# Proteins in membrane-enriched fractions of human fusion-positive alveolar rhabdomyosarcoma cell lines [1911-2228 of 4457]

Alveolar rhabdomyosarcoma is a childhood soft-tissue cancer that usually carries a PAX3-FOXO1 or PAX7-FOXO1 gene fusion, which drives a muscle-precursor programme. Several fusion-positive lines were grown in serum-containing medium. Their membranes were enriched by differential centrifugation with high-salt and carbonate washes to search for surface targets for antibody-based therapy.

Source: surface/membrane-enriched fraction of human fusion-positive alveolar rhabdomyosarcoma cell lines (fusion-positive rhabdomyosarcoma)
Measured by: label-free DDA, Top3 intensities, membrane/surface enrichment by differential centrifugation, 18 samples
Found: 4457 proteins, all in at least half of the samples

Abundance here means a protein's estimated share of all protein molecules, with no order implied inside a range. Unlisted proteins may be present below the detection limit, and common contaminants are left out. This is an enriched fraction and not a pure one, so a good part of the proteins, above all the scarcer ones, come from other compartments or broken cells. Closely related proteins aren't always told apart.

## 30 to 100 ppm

| gene name | description | known location |
| --- | --- | --- |
| AATF | Protein AATF | nucleus and nucleolus |
| ABI2 | Abl interactor 2 | cytoplasm and nucleus |
| ACADVL | Very long-chain specific acyl-CoA dehydrogenase, mitochondrial | mitochondrion |
| AHCY | Adenosylhomocysteinase | cytoplasm and melanosome |
| ANKRD17 | Ankyrin repeat domain-containing protein 17 | cytoplasm and nucleus |
| ANKRD46 | Ankyrin repeat domain-containing protein 46 | membrane |
| ARMCX2 | Armadillo repeat-containing X-linked protein 2 | mitochondrion |
| C11orf98 | Uncharacterized protein C11orf98 |  |
| CCDC12 | Coiled-coil domain-containing protein 12 |  |
| CCDC88A | Girdin | cell membrane and cytoplasm |
| CROCC | Rootletin | cytoplasm and cytoskeleton |
| CRTAP | Cartilage-associated protein | secreted and extracellular space |
| DLG1 | Disks large homolog 1 | cell membrane and basolateral cell membrane |
| DNAAF10 | Dynein axonemal assembly factor 10 | dynein axonemal particle |
| DNAJB4 | DnaJ homolog subfamily B member 4 | cytoplasm and cell membrane |
| ELP1 | Elongator complex protein 1 | cytoplasm and nucleus |
| FAM120C | Constitutive coactivator of PPAR-gamma-like protein 2 |  |
| GAA | Lysosomal alpha-glucosidase | lysosome |
| GDAP2 | Ganglioside-induced differentiation-associated protein 2 |  |
| GET4 | Golgi to ER traffic protein 4 homolog | cytoplasm and cytosol |
| GOLGA7 | Golgin subfamily A member 7 | Golgi |
| GSPT1/GSPT2 | Eukaryotic peptide chain release factor GTP-binding subunit ERF3A |  |
| HSDL1 | Inactive hydroxysteroid dehydrogenase-like protein 1 | mitochondrion |
| IRGQ | Immunity-related GTPase family Q protein | lysosome and cytoplasmic vesicle |
| KDM3B | Lysine-specific demethylase 3B | nucleus |
| KIFC1 | Kinesin-like protein KIFC1 | nucleus and cytoplasm |
| KLC1 | Kinesin light chain 1 | cell projection and growth cone |
| MAPK1 | Mitogen-activated protein kinase 1 | cytoplasm and cytoskeleton |
| MEAK7 | MTOR-associated protein MEAK7 | membrane and cytoplasm |
| MRPS9 | Small ribosomal subunit protein uS9m | mitochondrion |
| MSI1 | RNA-binding protein Musashi homolog 1 | cytoplasm and nucleus |
| NME2 | Nucleoside diphosphate kinase B | cytoplasm and cell projection |
| OSTM1 | Osteopetrosis-associated transmembrane protein 1 | lysosome |
| PAFAH1B1 | Platelet-activating factor acetylhydrolase IB subunit beta | cytoplasm and cytoskeleton |
| PCID2 | PCI domain-containing protein 2 | cytoplasm and nucleus |
| PIGG | GPI ethanolamine phosphate transferase 2, catalytic subunit | endoplasmic reticulum |
| PIP4K2B | Phosphatidylinositol 5-phosphate 4-kinase type-2 beta | endoplasmic reticulum and cell membrane |
| PRDX6 | Peroxiredoxin-6 | cytoplasm and lysosome |
| PRKAG1 | 5'-AMP-activated protein kinase subunit gamma-1 |  |
| PRRC2B | Protein PRRC2B |  |
| PSMA3 | Proteasome subunit alpha type-3 | cytoplasm and nucleus |
| PTPRA | Receptor-type tyrosine-protein phosphatase alpha | cell membrane and cell junction |
| RPF1 | Ribosome production factor 1 | nucleus and nucleolus |
| RSL24D1 | Probable ribosome biogenesis protein RLP24 | nucleus and nucleolus |
| SORCS1 | VPS10 domain-containing receptor SorCS1 | membrane |
| SRC | Proto-oncogene tyrosine-protein kinase Src | cell membrane and mitochondrion |
| TEX264 | Testis-expressed protein 264 | endoplasmic reticulum and cytoplasmic vesicle |
| TFIP11 | Tuftelin-interacting protein 11 | cytoplasm and nucleus |
| TRA2A | Transformer-2 protein homolog alpha | nucleus |
| TRAPPC11 | Trafficking protein particle complex subunit 11 | Golgi |
| TRIM27 | Zinc finger protein RFP | nucleus and cytoplasm |
| TRMT6 | tRNA (adenine(58)-N(1))-methyltransferase non-catalytic subunit TRM6 | nucleus |
| TXNDC15 | Thioredoxin domain-containing protein 15 | cell projection and cilium membrane |
| VPS16 | Vacuolar protein sorting-associated protein 16 homolog | late endosome membrane and lysosome |
| WDR74 | WD repeat-containing protein 74 | nucleus and nucleolus |
| YIPF2 | Protein YIPF2 | Golgi and late endosome membrane |
| ZDHHC5 | Palmitoyltransferase ZDHHC5 | cell membrane and synapse |
| ZNF207 | BUB3-interacting and GLEBS motif-containing protein ZNF207 | nucleus and chromosome |

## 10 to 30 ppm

| symbol | description | known location |
| --- | --- | --- |
| ABCD4 | Lysosomal cobalamin transporter ABCD4 | endoplasmic reticulum and lysosome |
| ABRAXAS2 | BRISC complex subunit Abraxas 2 | cytoplasm and nucleus |
| ACAD9 | Complex I assembly factor ACAD9, mitochondrial | mitochondrion |
| ACBD5 | Acyl-CoA-binding domain-containing protein 5 | peroxisome |
| ACTR2 | Actin-related protein 2 | cytoplasm and cytoskeleton |
| ADNP | Activity-dependent neuroprotector homeobox protein | nucleus and chromosome |
| AGO2 | Protein argonaute-2 | cytoplasm and p-body |
| AKAP13 | A-kinase anchor protein 13 | cytoplasm and cytosol |
| AMFR | E3 ubiquitin-protein ligase AMFR | endoplasmic reticulum |
| ANAPC7 | Anaphase-promoting complex subunit 7 | cytoplasm and cytoskeleton |
| AP1S2 | AP-1 complex subunit sigma-2 | Golgi and cytoplasmic vesicle membrane |
| APOO | MICOS complex subunit MIC26 | mitochondrion and secreted |
| ARF4 | ADP-ribosylation factor 4 | Golgi and membrane |
| ARHGDIA | Rho GDP-dissociation inhibitor 1 | cytoplasm |
| ARHGEF10 | Rho guanine nucleotide exchange factor 10 |  |
| ARID1A | AT-rich interactive domain-containing protein 1A | nucleus |
| ARPC4 | Actin-related protein 2/3 complex subunit 4 | cytoplasm and cytoskeleton |
| ASCC1 | Activating signal cointegrator 1 complex subunit 1 | nucleus |
| ASCC3 | Activating signal cointegrator 1 complex subunit 3 | nucleus and cytoplasm |
| ATP11B | Phospholipid-transporting ATPase IF | recycling endosome membrane and early endosome |
| ATP6V1C1 | V-type proton ATPase subunit C 1 | cytoplasmic vesicle and secretory vesicle |
| BABAM2 | BRISC and BRCA1-A complex member 2 | cytoplasm and nucleus |
| BAG2 | BAG family molecular chaperone regulator 2 |  |
| BRAT1 | Integrator complex assembly factor BRAT1 | nucleus and cytoplasm |
| BTN2A1 | Butyrophilin subfamily 2 member A1 | membrane |
| C1QBP | Complement component 1 Q subcomponent-binding protein, mitochondrial | mitochondrion and nucleus |
| CAP2 | Adenylyl cyclase-associated protein 2 | cell membrane |
| CCDC51 | Mitochondrial potassium channel | mitochondrion |
| CCDC6 | Coiled-coil domain-containing protein 6 | cytoplasm and cytoskeleton |
| CD2BP2 | CD2 antigen cytoplasmic tail-binding protein 2 | cytoplasm and nucleus |
| CD99 | CD99 antigen | membrane |
| CDC23 | Cell division cycle protein 23 homolog |  |
| CDC42BPB | Serine/threonine-protein kinase MRCK beta | cytoplasm and cell membrane |
| CDIPT | CDP-diacylglycerol--inositol 3-phosphatidyltransferase | endoplasmic reticulum and cell membrane |
| CDK2 | Cyclin-dependent kinase 2 | cytoplasm and cytoskeleton |
| CDK4 | Cyclin-dependent kinase 4 | cytoplasm and nucleus |
| CDK9 | Cyclin-dependent kinase 9 | nucleus and cytoplasm |
| CEP170 | Centrosomal protein of 170 kDa | cytoplasm and cytoskeleton |
| CEP97 | Centrosomal protein of 97 kDa | cytoplasm and cytoskeleton |
| CFAP20 | Cilia- and flagella-associated protein 20 | nucleus and cytoplasm |
| CHMP2A | Charged multivesicular body protein 2a | late endosome membrane and nucleus |
| CHORDC1 | Cysteine and histidine-rich domain-containing protein 1 |  |
| CHPF2 | Chondroitin sulfate glucuronyltransferase | Golgi |
| CIP2A | Protein CIP2A | cytoplasm and chromosome |
| CISD1 | CDGSH iron-sulfur domain-containing protein 1 | mitochondrion |
| CLCN3 | H(+)/Cl(-) exchange transporter 3 | early endosome membrane and late endosome membrane |
| CLTB | Clathrin light chain B | cytoplasmic vesicle membrane and membrane |
| CMTM6 | CKLF-like MARVEL transmembrane domain-containing protein 6 | cell membrane and early endosome membrane |
| CNNM3 | Metal transporter CNNM3 | cell membrane |
| CNOT7 | CCR4-NOT transcription complex subunit 7 | nucleus and cytoplasm |
| COG2 | Conserved oligomeric Golgi complex subunit 2 | Golgi |
| COG4 | Conserved oligomeric Golgi complex subunit 4 | cytoplasm and cytosol |
| COG5 | Conserved oligomeric Golgi complex subunit 5 | cytoplasm and cytosol |
| COG6 | Conserved oligomeric Golgi complex subunit 6 | Golgi |
| CPT1A | Carnitine O-palmitoyltransferase 1, liver isoform | mitochondrion |
| CSNK1A1 | Casein kinase I isoform alpha | cytoplasm and cytoskeleton |
| CSNK1E | Casein kinase I isoform epsilon | cytoplasm and nucleus |
| CWC22 | Pre-mRNA-splicing factor CWC22 homolog | nucleus |
| CYP20A1 | Cytochrome P450 20A1 | membrane |
| CYRIB | CYFIP-related Rac1 interactor B | membrane and mitochondrion |
| DDX19B | ATP-dependent RNA helicase DDX19B | cytoplasm and nucleus |
| DDX41 | Probable ATP-dependent RNA helicase DDX41 | nucleus and cytoplasm |
| DDX52 | Probable ATP-dependent RNA helicase DDX52 | nucleus and nucleolus |
| DHRS7B | Dehydrogenase/reductase SDR family member 7B | endoplasmic reticulum |
| DHX57 | Putative ATP-dependent RNA helicase DHX57 |  |
| DIS3 | Exosome complex exonuclease RRP44 | cytoplasm and nucleus |
| DMD | Dystrophin | cell membrane and sarcolemma |
| DNAJA3 | DnaJ homolog subfamily A member 3, mitochondrial | mitochondrion and cytoplasm |
| DNAJC2 | DnaJ homolog subfamily C member 2 | nucleus and cytoplasm |
| DNAJC3 | DnaJ homolog subfamily C member 3 | endoplasmic reticulum |
| DNAJC9 | DnaJ homolog subfamily C member 9 | nucleus and cytoplasm |
| DOCK6 | Dedicator of cytokinesis protein 6 | cytoplasm and perinuclear region |
| EBAG9 | Receptor-binding cancer antigen expressed on SiSo cells | Golgi |
| EIF4G3 | Eukaryotic translation initiation factor 4 gamma 3 |  |
| EMC4 | ER membrane protein complex subunit 4 | endoplasmic reticulum |
| ENAH | Protein enabled homolog | cytoplasm and cytoskeleton |
| EPS15 | Epidermal growth factor receptor substrate 15 | cytoplasm and cell membrane |
| ERMP1 | Endoplasmic reticulum metallopeptidase 1 | endoplasmic reticulum |
| EXOSC5 | Exosome complex component RRP46 | nucleus and nucleolus |
| FAM114A1 | Protein NOXP20 | cytoplasm |
| FAM171A2 | Protein FAM171A2 | membrane |
| FARP1 | FERM, ARHGEF and pleckstrin domain-containing protein 1 | cell membrane and synapse |
| FCGRT | IgG receptor FcRn large subunit p51 | cell membrane and endosome membrane |
| FKBP10 | Peptidyl-prolyl cis-trans isomerase FKBP10 | endoplasmic reticulum |
| FUT8 | Alpha-(1,6)-fucosyltransferase | Golgi |
| GDAP1 | Ganglioside-induced differentiation-associated protein 1 | mitochondrion and cytoplasm |
| GDE1 | Glycerophosphodiester phosphodiesterase 1 | cell membrane and cytoplasmic vesicle membrane |
| GDI2 | Rab GDP dissociation inhibitor beta | cytoplasm and membrane |
| GFPT1 | Glutamine--fructose-6-phosphate aminotransferase [isomerizing] 1 |  |
| GGT7 | Glutathione hydrolase 7 | membrane |
| GNPAT | Dihydroxyacetone phosphate acyltransferase | peroxisome |
| GPI | Glucose-6-phosphate isomerase | cytoplasm and secreted |
| GPKOW | G-patch domain and KOW motifs-containing protein | nucleus |
| GPRC5A | Retinoic acid-induced protein 3 | cell membrane and cytoplasmic vesicle membrane |
| GTF2F1 | General transcription factor IIF subunit 1 | nucleus |
| GTF3C4 | General transcription factor 3C polypeptide 4 | nucleus |
| H1-0 | Histone H1.0 | nucleus and chromosome |
| HDAC3 | Histone deacetylase 3 | nucleus and chromosome |
| HEATR1 | HEAT repeat-containing protein 1 | nucleus and nucleolus |
| HERC5 | E3 ISG15--protein ligase HERC5 | cytoplasm and perinuclear region |
| HGS | Hepatocyte growth factor-regulated tyrosine kinase substrate | cytoplasm and early endosome membrane |
| HOOK3 | Protein Hook homolog 3 | cytoplasm and cytoskeleton |
| HSD17B10 | 3-hydroxyacyl-CoA dehydrogenase type-2 | mitochondrion |
| HSDL2 | Hydroxysteroid dehydrogenase-like protein 2 | peroxisome and mitochondrion |
| HSPA14 | Heat shock 70 kDa protein 14 | cytoplasm and cytosol |
| ICMT | Protein-S-isoprenylcysteine O-methyltransferase | endoplasmic reticulum |
| IDH3A | Isocitrate dehydrogenase [NAD] subunit alpha, mitochondrial | mitochondrion |
| IL17RD | Interleukin-17 receptor D | Golgi and cell membrane |
| IMP3 | U3 small nucleolar ribonucleoprotein protein IMP3 | nucleus and nucleolus |
| IMP4 | U3 small nucleolar ribonucleoprotein protein IMP4 | nucleus and nucleolus |
| IPO8 | Importin-8 | cytoplasm and nucleus |
| IQGAP3 | Ras GTPase-activating-like protein IQGAP3 |  |
| ISY1 | Pre-mRNA-splicing factor ISY1 homolog | nucleus |
| ITCH | E3 ubiquitin-protein ligase Itchy homolog | cell membrane and cytoplasm |
| ITGA3 | Integrin alpha-3 | cell membrane and cell projection |
| JPH2 | Junctophilin-2 | cell membrane and sarcoplasmic reticulum membrane |
| KATNAL2 | Katanin p60 ATPase-containing subunit A-like 2 | cytoplasm and cytoskeleton |
| KDSR | 3-ketodihydrosphingosine reductase | endoplasmic reticulum |
| KIAA1217 | Sickle tail protein homolog | cytoplasm and cytoskeleton |
| KIF11 | Kinesin-like protein KIF11 | cytoplasm and cytoskeleton |
| KSR1 | Kinase suppressor of Ras 1 | cytoplasm and membrane |
| LCLAT1 | Lysocardiolipin acyltransferase 1 | endoplasmic reticulum |
| LDLR | Low-density lipoprotein receptor | cell membrane and membrane |
| LLGL1 | Lethal(2) giant larvae protein homolog 1 | early endosome membrane and Golgi |
| LPCAT4 | Lysophospholipid acyltransferase LPCAT4 | endoplasmic reticulum |
| LPGAT1 | Acyl-CoA:lysophosphatidylglycerol acyltransferase 1 | endoplasmic reticulum |
| LRPAP1 | Alpha-2-macroglobulin receptor-associated protein | rough endoplasmic reticulum lumen and endoplasmic reticulum |
| MAGOHB | Protein mago nashi homolog 2 | nucleus |
| MAK16 | Protein MAK16 homolog | nucleus and nucleolus |
| MAN1C1 | Mannosyl-oligosaccharide 1,2-alpha-mannosidase IC | Golgi |
| MARCHF5 | E3 ubiquitin-protein ligase MARCHF5 | mitochondrion and endoplasmic reticulum |
| MBOAT7 | Membrane-bound acylglycerophosphatidylinositol O-acyltransferase MBOAT7 | endoplasmic reticulum |
| MDH2 | Malate dehydrogenase, mitochondrial | mitochondrion |
| MFN1 | Mitofusin-1 | mitochondrion and cytoplasm |
| MGAT5 | Alpha-1,6-mannosylglycoprotein 6-beta-N-acetylglucosaminyltransferase A | Golgi and secreted |
| MIA2 | Melanoma inhibitory activity protein 2 | endoplasmic reticulum |
| MLH1 | DNA mismatch repair protein Mlh1 | nucleus and chromosome |
| MMS19 | MMS19 nucleotide excision repair protein homolog | nucleus and cytoplasm |
| MPZL1 | Myelin protein zero-like protein 1 | membrane |
| MRPL28 | Large ribosomal subunit protein bL28m | mitochondrion |
| MRPL45 | Large ribosomal subunit protein mL45 | mitochondrion |
| MRPS2 | Small ribosomal subunit protein uS2m | mitochondrion |
| MRPS5 | Small ribosomal subunit protein uS5m | mitochondrion |
| MT-ND5 | NADH-ubiquinone oxidoreductase chain 5 | mitochondrion |
| MYEF2 | Myelin expression factor 2 | nucleus |
| MYL4 | Myosin light chain 4 |  |
| MYPN | Myopalladin | cytoplasm and nucleus |
| NAA10 | N-alpha-acetyltransferase 10 | cytoplasm and nucleus |
| NCS1 | Neuronal calcium sensor 1 | Golgi and postsynaptic density |
| NDST1 | Bifunctional heparan sulfate N-deacetylase/N-sulfotransferase 1 | Golgi |
| NDUFA12 | NADH dehydrogenase [ubiquinone] 1 alpha subcomplex subunit 12 | mitochondrion |
| NDUFA7 | NADH dehydrogenase [ubiquinone] 1 alpha subcomplex subunit 7 | mitochondrion |
| NDUFAF2 | NADH dehydrogenase [ubiquinone] 1 alpha subcomplex assembly factor 2 | mitochondrion |
| NDUFAF4 | NADH dehydrogenase [ubiquinone] 1 alpha subcomplex assembly factor 4 | mitochondrion and membrane |
| NDUFB11 | NADH dehydrogenase [ubiquinone] 1 beta subcomplex subunit 11, mitochondrial | mitochondrion |
| NDUFB7 | NADH dehydrogenase [ubiquinone] 1 beta subcomplex subunit 7 | mitochondrion |
| NDUFS7 | NADH dehydrogenase [ubiquinone] iron-sulfur protein 7, mitochondrial | mitochondrion |
| NDUFS8 | NADH dehydrogenase [ubiquinone] iron-sulfur protein 8, mitochondrial | mitochondrion |
| NIBAN2 | Protein Niban 2 | cytoplasm and cytosol |
| NRCAM | Neuronal cell adhesion molecule | cell membrane and cell projection |
| NUBP2 | Cytosolic Fe-S cluster assembly factor NUBP2 | nucleus and cytoplasm |
| NUDT16L1 | Tudor-interacting repair regulator protein | nucleus |
| NUFIP2 | FMR1-interacting protein NUFIP2 | nucleus and cytoplasm |
| ODR4 | Protein odr-4 homolog | membrane |
| OGT | UDP-N-acetylglucosamine--peptide N-acetylglucosaminyltransferase 110 kDa subunit | nucleus and cytoplasm |
| OLA1 | Obg-like ATPase 1 | cytoplasm and nucleus |
| P3H1 | Prolyl 3-hydroxylase 1 | endoplasmic reticulum and secreted |
| PCMT1 | Protein-L-isoaspartate(D-aspartate) O-methyltransferase | cytoplasm and cytosol |
| PEG10 | Retrotransposon-derived protein PEG10 | extracellular vesicle membrane and cytoplasm |
| PELO | Protein pelota homolog | cytoplasm |
| PEX11B | Peroxisomal membrane protein 11B | peroxisome |
| PGK1 | Phosphoglycerate kinase 1 | cytoplasm and cytosol |
| PIGU | GPI-anchor transamidase component PIGU | endoplasmic reticulum |
| PKN3 | Serine/threonine-protein kinase N3 | nucleus and cytoplasm |
| PLPP1 | Phospholipid phosphatase 1 | cell membrane and apical cell membrane |
| PML | Protein PML | nucleus and nucleoplasm |
| POLE3 | DNA polymerase epsilon subunit 3 | nucleus |
| POLR1A | DNA-directed RNA polymerase I subunit RPA1 | nucleus and nucleolus |
| PPIL1 | Peptidyl-prolyl cis-trans isomerase-like 1 | nucleus |
| PRKACB | cAMP-dependent protein kinase catalytic subunit beta | cytoplasm and cell membrane |
| PRPF38A | Pre-mRNA-splicing factor 38A | nucleus |
| PRPF38B | Pre-mRNA-splicing factor 38B | nucleus |
| PRPS2 | Ribose-phosphate pyrophosphokinase 2 |  |
| PSMB3 | Proteasome subunit beta type-3 | cytoplasm and nucleus |
| PSMD8 | 26S proteasome non-ATPase regulatory subunit 8 |  |
| PUM2 | Pumilio homolog 2 | cytoplasm and cytoplasmic granule |
| PYCR2 | Pyrroline-5-carboxylate reductase 2 | cytoplasm and mitochondrion |
| RAB12 | Ras-related protein Rab-12 | recycling endosome membrane and lysosome |
| RAB23 | Ras-related protein Rab-23 | cell membrane and cytoplasm |
| RAB29 | Ras-related protein Rab-7L1 | cell membrane and cytoplasm |
| RAB6B | Ras-related protein Rab-6B | Golgi and endoplasmic reticulum |
| RAI14 | Ankycorbin | cytoplasm and cytoskeleton |
| RBM15 | RNA-binding protein 15 | nucleus and nucleoplasm |
| RBMS1 | RNA-binding motif, single-stranded-interacting protein 1 | nucleus |
| RCL1 | RNA 3'-terminal phosphate cyclase-like protein | nucleus and nucleolus |
| REEP4 | Receptor expression-enhancing protein 4 | endoplasmic reticulum |
| REPIN1 | DNA-binding protein REPIN1 | nucleus and cytoplasm |
| RFTN1 | Raftlin | cell membrane and cytoplasm |
| RIOX1 | Ribosomal oxygenase 1 | nucleus and nucleolus |
| RNF20 | E3 ubiquitin-protein ligase BRE1A | nucleus |
| RNH1 | Ribonuclease inhibitor | cytoplasm and nucleus |
| ROBO1 | Roundabout homolog 1 | cell membrane and cell projection |
| ROCK2 | Rho-associated protein kinase 2 | cytoplasm and cell membrane |
| RPS29 | Small ribosomal subunit protein uS14 | cytoplasm and cytosol |
| SARM1 | NAD(+) hydrolase SARM1 | cytoplasm and cell projection |
| SC5D | Lathosterol oxidase | endoplasmic reticulum |
| SCAF4 | SR-related and CTD-associated factor 4 | nucleus |
| SCYL1 | N-terminal kinase-like protein | cytoplasm and cytoskeleton |
| SF3B5 | Splicing factor 3B subunit 5 | nucleus |
| SIN3A | Paired amphipathic helix protein Sin3a | nucleus and nucleolus |
| SLC18B1 | MFS-type transporter SLC18B1 | cytoplasmic vesicle and secretory vesicle membrane |
| SLC25A29 | Mitochondrial basic amino acids transporter | mitochondrion |
| SLC9A6 | Sodium/hydrogen exchanger 6 | endosome membrane and recycling endosome membrane |
| SLIRP | SRA stem-loop-interacting RNA-binding protein, mitochondrial | mitochondrion and nucleus |
| SMARCAD1 | SWI/SNF-related matrix-associated actin-dependent regulator of chromatin subfamily A containing DEAD/H box 1 | nucleus and chromosome |
| SMCHD1 | Structural maintenance of chromosomes flexible hinge domain-containing protein 1 | chromosome |
| SNX17 | Sorting nexin-17 | cytoplasm and early endosome |
| SNX27 | Sorting nexin-27 | early endosome membrane and cytoplasm |
| SNX8 | Sorting nexin-8 | early endosome membrane |
| SRP9 | Signal recognition particle 9 kDa protein | cytoplasm |
| SRPK1 | SRSF protein kinase 1 | cytoplasm and nucleus |
| STRIP1 | Striatin-interacting protein 1 | cytoplasm |
| SUPT4H1 | Transcription elongation factor SPT4 | nucleus |
| SURF6 | Surfeit locus protein 6 | nucleus and nucleoplasm |
| SYNGR2 | Synaptogyrin-2 | cytoplasmic vesicle membrane and cytoplasmic vesicle |
| TAMM41 | Phosphatidate cytidylyltransferase, mitochondrial | mitochondrion |
| TBC1D20 | TBC1 domain family member 20 | membrane |
| TBC1D24 | TBC1 domain family member 24 | cell membrane and cytoplasm |
| TIMM29 | Mitochondrial import inner membrane translocase subunit Tim29 | mitochondrion |
| TMEM167A | Protein kish-A | Golgi |
| TMEM184C | Transmembrane protein 184C | membrane |
| TMEM259 | Membralin | endoplasmic reticulum |
| TMEM9B | Transmembrane protein 9B | lysosome and early endosome membrane |
| TMT1A | Thiol S-methyltransferase TMT1A | lipid droplet and endoplasmic reticulum |
| TNFRSF10B | Tumor necrosis factor receptor superfamily member 10B | membrane |
| TRABD | TraB domain-containing protein |  |
| TRAPPC3 | Trafficking protein particle complex subunit 3 | Golgi and endoplasmic reticulum |
| TRMT61A | tRNA (adenine(58)-N(1))-methyltransferase catalytic subunit TRMT61A | nucleus |
| TTI2 | TELO2-interacting protein 2 |  |
| TTN | Titin | cytoplasm and nucleus |
| TUBGCP2 | Gamma-tubulin complex component 2 | cytoplasm and cytoskeleton |
| TUSC3 | Dolichyl-diphosphooligosaccharide--protein glycosyltransferase subunit TUSC3 | endoplasmic reticulum |
| TVP23C/TVP23B | Golgi apparatus membrane protein TVP23 homolog C | membrane |
| UBA1 | Ubiquitin-like modifier-activating enzyme 1 | cytoplasm and mitochondrion |
| UBE2M | NEDD8-conjugating enzyme Ubc12 |  |
| UBE2S | Ubiquitin-conjugating enzyme E2 S |  |
| UFD1 | Ubiquitin recognition factor in ER-associated degradation protein 1 | nucleus and cytoplasm |
| UMPS | Uridine 5'-monophosphate synthase |  |
| UPF2 | Regulator of nonsense transcripts 2 | cytoplasm and perinuclear region |
| UQCRQ | Cytochrome b-c1 complex subunit 8 | mitochondrion |
| USE1 | Vesicle transport protein USE1 | endoplasmic reticulum |
| USP11 | Ubiquitin carboxyl-terminal hydrolase 11 | nucleus and cytoplasm |
| UTP18 | U3 small nucleolar RNA-associated protein 18 homolog | nucleus and nucleolus |
| VMA12 | Vacuolar ATPase assembly protein VMA12 | cytoplasmic vesicle and copi-coated vesicle membrane |
| VPS18 | Vacuolar protein sorting-associated protein 18 homolog | late endosome membrane and lysosome |
| WASF2 | Actin-binding protein WASF2 | cytoplasm and cytoskeleton |
| ZC3H15 | Zinc finger CCCH domain-containing protein 15 | cytoplasm and nucleus |
| ZC3H18 | Zinc finger CCCH domain-containing protein 18 | nucleus |
| ZC3H4 | Zinc finger CCCH domain-containing protein 4 | chromosome |
| ZC3HAV1L | Zinc finger CCCH-type antiviral protein 1-like |  |